== Xenopus tropicalis rrbp1 (ribosome-binding protein 1 isoform X2) ==

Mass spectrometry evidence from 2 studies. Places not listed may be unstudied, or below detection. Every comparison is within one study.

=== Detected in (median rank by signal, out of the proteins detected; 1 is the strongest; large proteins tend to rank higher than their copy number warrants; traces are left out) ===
* back skin — rank 390 of 2100 (1 study)
* toe tip — rank 930 of 2300 (1 study)
* toe tip with claw — rank 1300 of 2100 (1 study)
* embryo — rank 1200 of 1900 (1 study)

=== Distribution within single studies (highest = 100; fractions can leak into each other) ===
* back skin 100, toe tip 20, toe tip with claw 11

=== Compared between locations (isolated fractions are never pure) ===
* clawless outer toe tips vs back skin [Xenopus tropicalis]: 4.8× lower (n=3)
* clawed inner toe tips vs back skin [Xenopus tropicalis]: 8.8× lower (n=3)